# PSMA7, Proteasome endopeptidase complex, Cavia porcellus

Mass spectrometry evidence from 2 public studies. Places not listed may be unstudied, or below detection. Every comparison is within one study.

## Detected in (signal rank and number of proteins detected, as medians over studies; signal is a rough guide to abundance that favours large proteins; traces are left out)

  choroid	no. 770 of 6700 (1 study)
  retina	no. 1000 of 6600 (1 study)
  sclera	no. 1000 of 6100 (1 study)
  cochlea	no. 580 of 1300 (1 study)